**Pseudomonas aeruginosa PA2691 – FAD/NAD(P)-binding domain-containing protein**

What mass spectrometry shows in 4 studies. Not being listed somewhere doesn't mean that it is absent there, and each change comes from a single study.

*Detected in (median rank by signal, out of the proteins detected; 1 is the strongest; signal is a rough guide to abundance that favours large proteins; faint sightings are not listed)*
cultured cells (Pseudomonas aeruginosa with Pseudomonas phage WCHPA-P1); #1300 of 3400 (1 study)
cultured cells; #2000 of 3800 (3 studies, 900 to 2600)

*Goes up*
Pseudomonas aeruginosa clinical isolate LESB58 grown in cation-adjusted Mueller-Hinton broth | hydrogen peroxide (2 h) vs untreated 2 h control | 8.6x (n=4)